Title: cap1 Adenylyl cyclase-associated protein 1 in Xenopus tropicalis [A0A803KIM2]

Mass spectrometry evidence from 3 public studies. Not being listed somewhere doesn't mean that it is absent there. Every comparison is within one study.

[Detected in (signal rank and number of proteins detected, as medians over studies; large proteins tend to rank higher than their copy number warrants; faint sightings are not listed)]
- embryo  #130 of 1900 (1 study)
- toe tip  #160 of 2300 (1 study)
- toe tip with claw  #200 of 2100 (1 study)
- back skin  #220 of 2100 (1 study)

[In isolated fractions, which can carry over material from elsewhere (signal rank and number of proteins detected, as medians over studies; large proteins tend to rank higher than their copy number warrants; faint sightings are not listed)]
- skin, stratum corneum  #190 of 1200 (1 study)